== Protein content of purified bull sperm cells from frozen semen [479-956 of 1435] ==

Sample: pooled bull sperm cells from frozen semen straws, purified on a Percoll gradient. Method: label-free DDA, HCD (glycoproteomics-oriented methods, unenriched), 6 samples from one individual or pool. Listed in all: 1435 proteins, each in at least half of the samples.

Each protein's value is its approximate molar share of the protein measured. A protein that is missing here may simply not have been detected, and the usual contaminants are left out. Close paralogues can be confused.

Gene,Protein name,Share (ppm),Seen in
SSNA1,Microtubule nucleation factor SSNA1,140,6/6
PRSS50,Peptidase S1 domain-containing protein,140,6/6
CPT1B,"Carnitine O-palmitoyltransferase 1, muscle isoform",130,6/6
LOC100125949,IQ motif containing F5,130,6/6
ARF6,ADP-ribosylation factor 6,130,6/6
RAB1B,Ras-related protein Rab-1B,130,6/6
LOC786928,Uncharacterized protein,130,6/6
RNASE4,Ribonuclease 4,130,6/6
UCHL1,Ubiquitin carboxyl-terminal hydrolase,130,6/6
PPIA,Peptidyl-prolyl cis-trans isomerase A,130,6/6
SLC25A20,"Solute carrier family 25 (Carnitine/acylcarnitine translocase), member 20",130,6/6
NDUFB6,NADH dehydrogenase [ubiquinone] 1 beta subcomplex subunit 6,130,6/6
UBE2D3,Ubiquitin-conjugating enzyme E2 D3,130,6/6
NDUFB7,NADH dehydrogenase [ubiquinone] 1 beta subcomplex subunit 7,130,6/6
Q2TBK0,Uncharacterized protein C6orf163 homolog,130,6/6
SUN5,Sad1 and UNC84 domain containing 5,130,6/6
PCMT1,Protein-L-isoaspartate O-methyltransferase,130,6/6
LOC777593,Uncharacterized protein LOC777593,130,6/6
LYPD4,Ly6/PLAUR domain-containing protein 4,130,6/6
ST13,Heat shock 70kD protein binding protein,130,6/6
TMEM14C,Transmembrane protein 14C,130,6/6
CFAP161,Cilia- and flagella-associated protein 161,130,6/6
TOMM34,Translocase of outer mitochondrial membrane 34,120,6/6
SPAG11,Sperm associated antigen 11 isoform E,120,6/6
SUOX,Sulfite oxidase,120,6/6
GLB1L,Galactosidase beta 1 like,120,6/6
DYDC1,DPY30 domain-containing protein 1,120,6/6
RGS22,Regulator of G protein signaling 22,120,6/6
IARS2,Isoleucyl-tRNA synthetase,120,6/6
MS4A14,Membrane spanning 4-domains A14,120,6/6
ACSBG2,AMP-binding domain-containing protein,120,6/6
AK2,"Adenylate kinase 2, mitochondrial",120,6/6
DEFB129,Defensin beta 129,120,6/6
CRISP2,Cysteine rich secretory protein 2,120,6/6
C3H1orf185,Chromosome 3 C1orf185 homolog,120,6/6
A0A3Q1MRZ4,Uncharacterized protein,120,6/6
UQCRQ,Cytochrome b-c1 complex subunit 8,120,6/6
ES1,Es1 protein,120,6/6
PIERCE2,Piercer of microtubule wall 2 protein,120,6/6
ND2,NADH-ubiquinone oxidoreductase chain 2,120,6/6
SRR,Serine racemase,120,6/6
PRDX1,Peroxiredoxin-1,110,6/6
CISD1,CDGSH iron-sulfur domain-containing protein 1,110,6/6
FAM161A,FAM161 centrosomal protein A,110,6/6
SUCLA2,Succinate--CoA ligase,110,6/6
COIL,Coilin,110,6/6
CFAP52,Cilia- and flagella-associated protein 52,110,6/6
LRRC51,Leucine-rich repeat-containing protein 51,110,6/6
PPIB,Peptidyl-prolyl cis-trans isomerase B,110,6/6
VKORC1L1,Vitamin-K-epoxide reductase (warfarin-sensitive),110,6/6
PIERCE1,Piercer of microtubule wall 1 protein,110,6/6
MYG1,MYG1 exonuclease,110,6/6
AK7,Nucleoside-diphosphate kinase,110,6/6
Q3SZY8,Small membrane A-kinase anchor protein,110,5/6
SLC25A4,ADP/ATP translocase 1,110,6/6
SAXO4,Stabilizer of axonemal microtubules 4,110,6/6
PSME4,Proteasome activator complex subunit 4,110,6/6
SPATA48,Spermatosis associated 48,100,6/6
DSTN,Destrin,100,6/6
LOC112445102,Uncharacterized protein,100,6/6
PRCP,Lysosomal Pro-X carboxypeptidase,100,6/6
FAM162A,Protein FAM162A,100,6/6
CFAP97D1,CFAP97 domain containing 1,100,6/6
CST6,Cystatin E/M,100,6/6
LOC112444617,Beta-defensin-like domain-containing protein,100,6/6
GALK1,Galactokinase,100,6/6
C13H20orf85,Chromosome 13 C20orf85 homolog,100,6/6
INSL6,Insulin-like peptide INSL6,100,6/6
IQCG,Dynein regulatory complex protein 9,100,6/6
RSPH1,Radial spoke head component 1,100,6/6
RIDA,2-iminobutanoate/2-iminopropanoate deaminase,99,6/6
HAGH,"Hydroxyacylglutathione hydrolase, mitochondrial",99,6/6
MAN2C1,Alpha-mannosidase,99,6/6
P81947,Tubulin alpha-1B chain,99,6/6
G5E622,Disintegrin and metalloproteinase domain-containing protein 20-like,99,6/6
DNAJB8,DnaJ heat shock protein family (Hsp40) member B8,99,6/6
NUTF2,Nuclear transport factor 2,98,6/6
LRRC23,Leucine-rich repeat-containing protein 23,98,6/6
CCDC116,Coiled-coil domain containing 116,98,6/6
OCIAD1,OCIA domain containing 1,98,6/6
F1MR53,Uncharacterized protein,98,6/6
UBXN11,UBX domain protein 11,98,6/6
CLPP,"ATP-dependent Clp protease proteolytic subunit, mitochondrial",97,6/6
SLC16A1,Monocarboxylate transporter 1,97,6/6
TUBB5,Tubulin beta-5 chain,97,6/6
PRMT5,Protein arginine N-methyltransferase 5,97,6/6
NAXE,NAD(P)H-hydrate epimerase,97,6/6
ALDH9A1,4-trimethylaminobutyraldehyde dehydrogenase,96,6/6
CFAP53,Cilia- and flagella-associated protein 53,96,6/6
C20H5orf49,Chromosome 5 open reading frame 49,96,6/6
PDIA3,Protein disulfide-isomerase,96,6/6
F1N530,Uncharacterized protein,96,6/6
NDUFS5,NADH dehydrogenase [ubiquinone] iron-sulfur protein 5,95,6/6
DBI,Acyl-CoA-binding protein,95,6/6
PDCD6,Programmed cell death 6,95,6/6
IPO5,Importin 5,94,6/6
NDUFS7,"NADH dehydrogenase [ubiquinone] iron-sulfur protein 7, mitochondrial",94,6/6
A0A3Q1MUU4,Glycerol-3-phosphate dehydrogenase,94,6/6
TSSK1B,Testis-specific serine/threonine-protein kinase 1,94,6/6
SERPINE2,Serine protease inhibitor clade E member 2,93,6/6
CFAP141,Cilia- and flagella-associated protein 141,93,6/6
SEPTIN10,Septin-10,92,6/6
ODAD3,Outer dynein arm-docking complex subunit 3,92,6/6
EFCAB3,EF-hand calcium-binding domain-containing protein 3,91,6/6
RAN,GTP-binding nuclear protein Ran,90,6/6
CFAP58,Cilia and flagella associated protein 58,90,6/6
PPP2R1A,Serine/threonine-protein phosphatase 2A 65 kDa regulatory subunit A alpha isoform,90,6/6
MNS1,Meiosis-specific nuclear structural protein 1,90,6/6
POC1B,POC1 centriolar protein B,89,6/6
ATP6V1FNB,ATP6V1F neighbor,89,6/6
SIRPD,Signal-regulatory protein delta,89,6/6
CCDC188,Coiled-coil domain containing 188,89,6/6
CA2,Carbonic anhydrase 2,89,6/6
RSPH3,Radial spoke head protein 3 homolog,88,6/6
SEPTIN7,Septin-7,88,6/6
MS4A13,Membrane-spanning 4-domains subfamily A member 13,87,5/6
ALDH4A1,"Delta-1-pyrroline-5-carboxylate dehydrogenase, mitochondrial",87,6/6
SPAG8,Sperm-associated antigen 8,87,6/6
LY6G5B,Lymphocyte antigen 6 family member G5B,87,6/6
FAAH,Fatty acid amide hydrolase,87,6/6
PSMB5,Proteasome subunit beta type-5,86,6/6
SSBP1,Single-stranded DNA-binding protein,86,6/6
SDHD,"Succinate dehydrogenase [ubiquinone] cytochrome b small subunit, mitochondrial",86,5/6
ARF1,ADP-ribosylation factor 1,86,6/6
IQGAP2,IQ motif containing GTPase activating protein 2,85,6/6
CUTA,Protein CutA,85,6/6
PTGR2,Prostaglandin reductase 2,84,6/6
FAHD2A,"Oxaloacetate tautomerase FAHD2A, mitochondrial",84,6/6
RSPH14,Radial spoke head 14 homolog,84,6/6
PSMB2,Proteasome subunit beta type-2,84,6/6
HSPA5,Endoplasmic reticulum chaperone BiP,83,6/6
C11H2orf16,Chromosome 11 C2orf16 homolog,82,6/6
HSP90AB1,Heat shock protein HSP 90-beta,82,6/6
ARMC3,Armadillo repeat containing 3,81,6/6
CYB5B,Cytochrome b5 type B,81,6/6
LOC112443216,Tubulin alpha chain,80,4/6
ARL8B,ADP-ribosylation factor-like protein 8B,79,6/6
ACAD9,Acyl-CoA dehydrogenase family member 9,79,6/6
RANGRF,Ran guanine nucleotide release factor,79,6/6
BAG5,BAG family molecular chaperone regulator 5,79,6/6
YWHAQ,14-3-3 protein theta,79,6/6
SCGB2A2,SCGB2A2 protein,78,6/6
CYCS,Cytochrome c,78,6/6
H1-7,H1.7 linker histone,77,6/6
EFHB,EF-hand domain-containing family member B,77,6/6
HTATIP2,HIV-1 Tat interactive protein 2,76,6/6
BSG,Basigin,76,6/6
CCDC159,Coiled-coil domain containing 159,75,6/6
G3MZ01,Profilin,75,6/6
DPP7,DPP7 protein,75,6/6
DNAH7,Dynein axonemal heavy chain 7,75,6/6
RAB28,Ras-related protein Rab-28,74,6/6
GSTT2,Glutathione transferase,74,6/6
G3N090,Uncharacterized protein,73,6/6
NDUFS8,Complex I-23kD,73,6/6
GNPAT,Dihydroxyacetone phosphate acyltransferase,73,6/6
SPINLW1,"Serine peptidase inhibitor-like, with Kunitz and WAP domains 1 (eppin)",73,6/6
NIPSNAP3A,Nipsnap homolog 3A,73,6/6
NDUFS2,"NADH dehydrogenase [ubiquinone] iron-sulfur protein 2, mitochondrial",72,6/6
SPATA24,Spermatosis associated 24,72,6/6
CSNK1A1,CSNK1A1 protein,71,6/6
LANCL2,LANCL2 protein,71,6/6
HSD17B8,Hydroxysteroid 17-beta dehydrogenase 8,71,6/6
HINT1,Adenosine 5'-monophosphoramidase HINT1,71,6/6
ATP6V1B2,"V-type proton ATPase subunit B, brain isoform",71,6/6
NDUFB5,"NADH dehydrogenase [ubiquinone] 1 beta subcomplex subunit 5, mitochondrial",71,6/6
TPP2,Tripeptidyl-peptidase 2,71,6/6
EEF1G,Elongation factor 1-gamma,71,6/6
FKBP1A,Peptidyl-prolyl cis-trans isomerase FKBP1A,71,5/6
CFAP210,Cilia- and flagella- associated protein 210,70,6/6
LRRC18,Leucine rich repeat containing 18,70,6/6
COX6B1,Cytochrome c oxidase subunit 6B1,69,6/6
COX6A1,"Cytochrome c oxidase subunit 6A1, mitochondrial",69,6/6
TMEM11,"Transmembrane protein 11, mitochondrial",69,6/6
PLBD2,Phospholipase B-like,69,6/6
IDH3G,Isocitrate dehydrogenase,69,6/6
LETM1,Leucine zipper-EF-hand-containing transmembrane protein 1,68,6/6
CD9,CD9 antigen,68,6/6
CSNK1G2,Non-specific serine/threonine protein kinase,68,6/6
PSMB7,Proteasome subunit beta,68,6/6
AUH,AU RNA binding methylglutaconyl-CoA hydratase,68,6/6
ETFDH,"Electron transfer flavoprotein-ubiquinone oxidoreductase, mitochondrial",67,6/6
OPA1,"Dynamin-like 120 kDa protein, form S1",67,6/6
NRDC,Nardilysin convertase,67,6/6
CHCHD3,MICOS complex subunit MIC19,67,6/6
SPMIP10,Sperm-associated microtubule inner protein 10,67,6/6
IQCF2,IQ domain-containing protein F2,67,4/6
LY6K,UPAR/Ly6 domain-containing protein,66,6/6
STPG4,Sperm-tail PG-rich repeat containing 4,66,6/6
TCEB2,"Transcription elongation factor B (SIII), polypeptide 2 (18kDa, elongin B)",66,6/6
RHCG,Ammonium transporter Rh type C,66,6/6
ME2,Malic enzyme,65,6/6
RALA,Small monomeric GTPase,65,6/6
ROMO1,Reactive oxygen species modulator 1,65,6/6
CAMK4,Calcium/calmodulin dependent protein kinase IV,65,6/6
LYRM4,LYR motif-containing protein 4,64,6/6
CCT8L2,Chaperonin containing TCP1 subunit 8 like 2,64,6/6
AQP7,Aquaporin 7,64,6/6
PHOSPHO1,Phosphoethanolamine/phosphocholine phosphatase 1,64,6/6
CFAP57,Cilia and flagella associated protein 57,63,6/6
SDHC,"Succinate dehydrogenase cytochrome b560 subunit, mitochondrial",63,6/6
TEX26,Testis expressed 26,62,6/6
CCDC42,Coiled-coil domain-containing protein 42,62,6/6
TIMM21,Mitochondrial import inner membrane translocase subunit Tim21,62,6/6
C27H4orf47,Chromosome 27 C4orf47 homolog,62,6/6
CAND1,Cullin-associated NEDD8-dissociated protein 1,61,6/6
MMEL1,Membrane metalloendopeptidase like 1,61,6/6
TEX33,Testis expressed 33,61,6/6
LOC523458,Histone domain-containing protein,61,6/6
EIF3C,Eukaryotic translation initiation factor 3 subunit C,60,5/6
LOC112443497,Peptidase S1 domain-containing protein,60,6/6
ATP6V1A,V-type proton ATPase catalytic subunit A,60,6/6
EFCAB6,EF-hand calcium binding domain 6,60,6/6
PTPA,Serine/threonine-protein phosphatase 2A activator,60,6/6
REEP6,Receptor expression-enhancing protein 6,60,6/6
CDO1,Cysteine dioxygenase,59,6/6
GDI1,Rab GDP dissociation inhibitor alpha,59,6/6
LOC516108,Uncharacterized protein,59,6/6
AK9,Nucleoside-diphosphate kinase,59,6/6
A0A3Q1MLW4,Uncharacterized protein,59,6/6
PSMG2,Proteasome assembly chaperone 2,59,6/6
TOMM22,Mitochondrial import receptor subunit TOM22 homolog,59,6/6
LOC777692,Uncharacterized protein,59,6/6
SEPTIN12,Septin-12,59,6/6
DNAJA3,"DnaJ (Hsp40) homolog, subfamily A, member 3",58,6/6
LMNTD2,Lamin tail domain containing 2,58,6/6
CFAP91,Cilia and flagella associated protein 91,58,6/6
TKFC,ATP-dependent dihydroxyacetone kinase,57,6/6
PROCA1,Protein PROCA1,57,6/6
CCDC81,Coiled-coil domain containing 81,57,6/6
CUL3,Cullin 3,57,6/6
GSK3A,[Tau protein] kinase,57,6/6
CAPNS1,Calpain small subunit 1,56,6/6
SPATA6,Spermatogenesis-associated protein 6,56,6/6
CCDC7,Coiled-coil domain containing 7,56,6/6
IZUMO2,IZUMO family member 2,56,6/6
ACP1,Low molecular weight cytosolic acid phosphatase,56,6/6
PGAM5,"PGAM family member 5, mitochondrial serine/threonine protein phosphatase",56,6/6
TRAPPC3,Trafficking protein particle complex subunit,55,6/6
LOC522128,Ig-like domain-containing protein,55,6/6
CFAP263,Cilia- and flagella-associated protein 263,55,6/6
RALB,Small monomeric GTPase,54,6/6
DPY30,Protein dpy-30 homolog,54,6/6
HSCB,HscB mitochondrial iron-sulfur cluster cochaperone,54,6/6
GSN,Actin-depolymerizing factor,54,6/6
PTN,Pleiotrophin,53,6/6
ODAD1,Outer dynein arm-docking complex subunit 1,53,6/6
ATP6V1D,V-type proton ATPase subunit D,53,6/6
C19H17orf98,Chromosome 19 C17orf98 homolog,53,6/6
REXO2,"Oligoribonuclease, mitochondrial",53,6/6
TATDN3,Putative deoxyribonuclease TATDN3,53,6/6
PFKM,ATP-dependent 6-phosphofructokinase,53,6/6
LOC613282,Glyco_hydro_35 domain-containing protein,53,6/6
VAT1,Vesicle amine transport 1,53,6/6
TEX35,Testis expressed 35,53,6/6
DNAJC5B,DnaJ homolog subfamily C member 5B,52,6/6
SEPTIN4,Septin 4,52,6/6
SPEM1,Spermatid maturation protein 1,52,6/6
LOC524391,ATP binding cassette subfamily A member 14,52,6/6
GOT1,"Aspartate aminotransferase, cytoplasmic",51,6/6
LOC505033,Cystatin domain-containing protein,51,5/6
PSMC5,26S proteasome regulatory subunit 8,51,6/6
TPT1,Translationally-controlled tumor protein,51,6/6
TEX55,Uncharacterized protein,50,6/6
GEMIN6,Gem-associated protein 6,50,6/6
NNT,"NAD(P) transhydrogenase, mitochondrial",50,6/6
DHRS4,Dehydrogenase/reductase SDR family member 4,50,6/6
C11H2orf74,Chromosome 11 C2orf74 homolog,50,6/6
PRPS1,Ribose-phosphate pyrophosphokinase 1,50,6/6
LRRC34,Leucine rich repeat containing 34,49,6/6
OAT,"Ornithine aminotransferase, mitochondrial",49,6/6
PSMC3,"Proteasome 26S subunit, ATPase 3",49,6/6
PSMD11,26S proteasome non-ATPase regulatory subunit 11,49,6/6
TMEM126A,Transmembrane protein 126A,49,6/6
FAM71F2,Family with sequence similarity 71 member F2,49,6/6
ELOC,Elongin-C,49,6/6
CETN1,Centrin-1,49,6/6
LIPE,Hormone-sensitive lipase,48,6/6
RNASE1,Ribonuclease pancreatic,48,6/6
G5E6C5,ADAM metallopeptidase domain 20,48,6/6
EIF3M,Eukaryotic translation initiation factor 3 subunit M,48,6/6
NFS1,"Cysteine desulfurase, mitochondrial",47,6/6
STOML2,Stomatin (EPB72)-like 2,47,6/6
SPMIP2,Protein SPMIP2,47,6/6
NAXD,ATP-dependent (S)-NAD(P)H-hydrate dehydratase,47,6/6
SPMIP3,Protein SPMIP3,47,6/6
VKORC1,Vitamin K epoxide reductase complex subunit 1,47,6/6
CBY2,Protein chibby homolog 2,47,6/6
PSMG1,Proteasome assembly chaperone 1,47,6/6
PSMA2,Proteasome subunit alpha type-2,47,6/6
CFAP126,Cilia- and flagella-associated protein 126,47,6/6
ACYP1,Acylphosphatase-1,46,6/6
PSMD8,26S proteasome non-ATPase regulatory subunit 8,46,6/6
LOC112442048,Disintegrin and metalloproteinase domain-containing protein 1a-like,46,6/6
GLRX5,GLRX5 protein,46,6/6
SAMM50,Sorting and assembly machinery component 50 homolog,45,6/6
GARIN5B,DUF3699 domain-containing protein,45,6/6
NDUFV3,Complex I-9kD,45,6/6
EIF4A1,Eukaryotic initiation factor 4A-I,45,6/6
E1BDB4,Uncharacterized protein,45,6/6
ISYNA1,Inositol-3-phosphate synthase 1,45,6/6
KLHL10,Kelch like family member 10,45,6/6
MGC137036,Ciliary microtubule inner protein 3,44,6/6
NUDT9,NUDT9 protein,44,6/6
EEF1E1,Eukaryotic translation elongation factor 1 epsilon 1,44,6/6
C1QBP,"Complement component 1 Q subcomponent-binding protein, mitochondrial",44,6/6
DDI1,Protein DDI1 homolog 1,44,6/6
OXSM,"3-oxoacyl-[acyl-carrier-protein] synthase, mitochondrial",44,6/6
MROH2B,Maestro heat like repeat family member 2B,43,6/6
IDH1,Isocitrate dehydrogenase,43,6/6
LY6G5C,Lymphocyte antigen 6 complex locus protein G5c,43,5/6
PSMD13,26S proteasome non-ATPase regulatory subunit 13,42,6/6
PTGES3,Prostaglandin E synthase 3,42,6/6
SEC22B,SEC22 vesicle-trafficking protein homolog B,42,6/6
LRRC57,LRRC57 protein,42,6/6
DYNLT2,Dynein light chain Tctex-type 2,41,6/6
IGBP1,IGBP1 protein,41,6/6
PMPCA,Mitochondrial-processing peptidase subunit alpha,41,6/6
NSF,Vesicle-fusing ATPase,41,6/6
GAS8,Dynein regulatory complex subunit 4,41,6/6
CFAP157,Cilia- and flagella-associated protein 157,41,6/6
A0A3Q1MQE3,Uncharacterized protein,41,6/6
SLC35A4,Solute carrier family 35 member A4,41,5/6
DRC3,Dynein regulatory complex subunit 3,40,6/6
DDT,D-dopachrome decarboxylase,40,6/6
TEX46,Testis expressed 46,40,6/6
STX2,Syntaxin 2,40,6/6
PRPSAP1,Phosphoribosyl pyrophosphate synthase-associated protein 1,40,6/6
CFAP100,Cilia and flagella associated protein 100,39,6/6
TIMM17B,Mitochondrial import inner membrane translocase subunit TIM17,39,6/6
STPG3,Sperm-tail PG-rich repeat containing 3,39,5/6
WARS2,"Tryptophan--tRNA ligase, mitochondrial",39,6/6
HSPA4L,Heat shock protein family A (Hsp70) member 4 like,39,6/6
ATL3,Atlastin GTPase 3,39,6/6
HDHD2,Haloacid dehalogenase-like hydrolase domain-containing protein 2,39,6/6
FAM71E1,Protein FAM71E1,39,6/6
RNASE13,RNASE13 protein,39,6/6
Q2YDJ5,Uncharacterized protein CXorf66 homolog,38,6/6
CFAP43,Cilia- and flagella-associated protein 43,38,6/6
CHCHD6,MICOS complex subunit MIC25,38,6/6
AKAP14,A-kinase anchoring protein 14,38,6/6
SDR39U1,Epimerase family protein SDR39U1,38,6/6
UCHL3,Ubiquitin carboxyl-terminal hydrolase isozyme L3,38,6/6
DNAJA4,DnaJ heat shock protein family (Hsp40) member A4,38,6/6
PLBD1,Phospholipase B-like,38,6/6
CMTM2,CKLF-like MARVEL transmembrane domain containing 2,38,6/6
Q32LJ3,Uncharacterized protein CXorf65 homolog,37,6/6
LPP,Uncharacterized protein,37,6/6
LCN12,Lipocalin 12,37,6/6
SPP1,Osteopontin,37,6/6
CFAP144,Cilia- and flagella-associated protein 144,37,6/6
CCDC65,Dynein regulatory complex subunit 2,37,6/6
PRR30,Proline rich 30,37,6/6
CCDC39,Coiled-coil domain-containing protein 39,37,6/6
TUBA8,Tubulin alpha-8 chain,37,6/6
DNAI7,Dynein axonemal intermediate chain 7,37,6/6
PSMC2,26S proteasome regulatory subunit 7,36,6/6
CES5A,Carboxylic ester hydrolase,36,6/6
PRSS42,Serine protease 42,36,6/6
DMAC2L,"ATP synthase subunit s, mitochondrial",36,6/6
HIBCH,"3-hydroxyisobutyryl-CoA hydrolase, mitochondrial",36,6/6
EFCAB2,EF-hand calcium binding domain 2,36,6/6
KIF9,Kinesin-like protein,36,6/6
SNAP23,Synaptosomal-associated protein,36,6/6
RNASE10,Inactive ribonuclease-like protein 10,36,6/6
GGH,Gamma-glutamyl hydrolase,36,6/6
CARHSP1,"Calcium regulated heat stable protein 1, 24kDa",36,6/6
RPS8,40S ribosomal protein S8,36,6/6
AGPAT5,1-acylglycerol-3-phosphate O-acyltransferase 5,35,6/6
TXNRD2,"Thioredoxin reductase 2, mitochondrial",35,6/6
SLC44A5,Solute carrier family 44 member 5,35,6/6
UGP2,UTP--glucose-1-phosphate uridylyltransferase,35,6/6
BPIFA3,BPI fold containing family A member 3,35,6/6
PITRM1,Pitrilysin metalloproteinase 1,35,6/6
ATP6V1H,V-type proton ATPase subunit H,34,6/6
FIS1,Mitochondrial fission 1 protein,34,6/6
SPEF2,Sperm flagella 2 protein,34,6/6
A0A3Q1M928,Uncharacterized protein,34,6/6
BPGM,Bisphosphoglycerate mutase,34,6/6
PSMD12,26S proteasome non-ATPase regulatory subunit 12,34,6/6
MIX23,Protein MIX23,34,6/6
NDRG3,N-myc downstream-regulated gene 3 protein,33,6/6
CFAP70,Cilia and flagella associated protein 70,33,6/6
OPA3,Mitochondrial optic atrophy 3 protein isoform b,33,6/6
G3N1S7,Uncharacterized protein,33,6/6
CCDC27,CCDC27 protein,33,6/6
YWHAG,14-3-3 protein gamma,33,6/6
A0A3Q1LZY9,Uncharacterized protein,33,6/6
FDPS,Farnesyl pyrophosphate synthase,33,6/6
DRC1,Dynein regulatory complex protein 1,33,6/6
TMEM30A,Cell cycle control protein,33,6/6
UBA6,Ubiquitin like modifier activating enzyme 6,32,6/6
NUP35,Nucleoporin NUP53,32,6/6
CRYZ,Zeta-crystallin,32,6/6
SPATA4,Spermatogenesis associated 4,32,6/6
PRXL2B,Prostamide/prostaglandin F synthase,32,6/6
LOC617406,SERPIN domain-containing protein,32,6/6
DGUOK,Deoxyguanosine kinase,32,6/6
NUP210L,Nucleoporin 210 like,32,6/6
SAXO3,Stabilizer of axonemal microtubules 3,32,6/6
PDK3,Protein-serine/threonine kinase,31,6/6
FTH1,Ferritin,31,6/6
ECI1,Enoyl-CoA delta isomerase 1,31,6/6
FDXR,"NADPH:adrenodoxin oxidoreductase, mitochondrial",31,6/6
SPATA20,Spermatogenesis-associated protein 20,31,6/6
HMOX2,Heme oxygenase (biliverdin-producing),31,6/6
C17H5orf52,Chromosome 17 C5orf52 homolog,31,6/6
STXBP2,Syntaxin binding protein 2,30,6/6
RPLP1,Large ribosomal subunit protein P1,30,6/6
CFAP68,Cilia- and flagella-associated protein 68,30,6/6
ALDH7A1,Aldehyde dehydrogenase (NAD(+)),30,6/6
TUBB2B,Tubulin beta chain,30,6/6
COA1,Cytochrome c oxidase assembly factor 1 homolog,30,6/6
A0A3Q1MNI8,Beta-defensin,30,5/6
EEF2,Elongation factor 2,30,6/6
TSNAXIP1,Translin associated factor X interacting protein 1,30,6/6
DYNLT2B,Dynein light chain Tctex-type protein 2B,29,5/6
EIF6,Eukaryotic translation initiation factor 6,29,6/6
HDDC2,5'-deoxynucleotidase HDDC2,29,6/6
ODF3L1,Outer dense fiber protein 3-like protein 1,29,6/6
YWHAB,14-3-3 protein beta/alpha,29,6/6
TEX47,Testis expressed 47,29,6/6
PSMD14,26S proteasome regulatory subunit RPN11,29,6/6
NPNT,Nephronectin,29,6/6
FAM136A,Protein FAM136A,28,6/6
SLC25A12,SLC25A12 protein,28,6/6
RDH13,Retinol dehydrogenase 13,28,6/6
DCDC2C,Doublecortin domain containing 2C,28,6/6
DNAH12,Dynein axonemal heavy chain 12,28,6/6
LOC100297820,SSD domain-containing protein,28,6/6
NXN,Nucleoredoxin,28,6/6
FKBP2,Peptidyl-prolyl cis-trans isomerase FKBP2,28,6/6
STPG1,O(6)-methylguanine-induced apoptosis 2,28,6/6
RPL10L,Large ribosomal subunit protein uL16-like,28,6/6
CFL2,Cofilin-2,28,6/6
NAGA,Alpha-galactosidase,28,6/6
QRICH2,Glutamine rich 2,28,6/6
PPP1CB,Serine/threonine-protein phosphatase PP1-beta catalytic subunit,28,6/6
ALDH1A2,Aldehyde dehydrogenase 1 family member A2,27,6/6
TSSK3,Testis specific serine kinase 3,27,6/6
PPP6C,Serine/threonine-protein phosphatase,27,6/6
ABHD16B,Abhydrolase domain containing 16B,27,6/6
CMTM1,Uncharacterized protein,27,6/6
AASS,"Alpha-aminoadipic semialdehyde synthase, mitochondrial",27,6/6
CLTC,Clathrin heavy chain 1,27,6/6
SLC9B1,Solute carrier family 9 member B1,27,6/6
TMEM205,Transmembrane protein 205,27,6/6
KYAT3,Kynurenine--oxoglutarate transaminase 3,27,6/6
SPMIP11,Sperm microtubule inner protein 11,27,6/6
LOC112449384,Uncharacterized protein,27,6/6
SDF4,45 kDa calcium-binding protein,26,6/6
MMUT,Methylmalonyl-CoA isomerase,26,6/6
PLA2G7,Platelet-activating factor acetylhydrolase,26,6/6
TTC19,Tetratricopeptide repeat domain 19,26,6/6
ALMS1,ALMS1 centrosome and basal body associated protein,26,6/6
NCSTN,Nicastrin,26,6/6
TBC1D21,TBC1 domain family member 21,26,6/6
CFAP65,Cilia and flagella associated protein 65,26,6/6
ACTR1A,Actin related protein 1A,26,6/6
COX7A2L,"Cytochrome c oxidase subunit 7A2-like, mitochondrial",26,6/6
MOSPD2,Motile sperm domain containing 2,26,5/6
MT-ND1,NADH-ubiquinone oxidoreductase chain 1,26,6/6
PRSS46P,Peptidase S1 domain-containing protein,26,6/6
SELENOV,Selenoprotein V,26,6/6
FMR1NB,FMR1 neighbor,26,6/6
MORN3,MORN repeat-containing protein 3,26,6/6
ARMC10,Armadillo repeat containing 10,25,6/6
LZTFL1,Leucine zipper transcription factor-like protein 1,25,6/6
DNAJB6,DnaJ homolog subfamily B member 6,25,6/6
Q32L37,Uncharacterized protein C11orf71 homolog,25,6/6
SCO1,"Protein SCO1 homolog, mitochondrial",25,6/6
DEFB110,Beta-defensin,25,4/6
GRPEL1,"GrpE protein homolog 1, mitochondrial",25,6/6
GUK1,Guanylate kinase,25,6/6
CFAP69,Cilia and flagella associated protein 69,25,6/6
CNDP2,Cytosolic non-specific dipeptidase,25,6/6
SGTA,Small glutamine-rich tetratricopeptide repeat-containing protein alpha,25,6/6
TTC29,TTC29 protein,25,6/6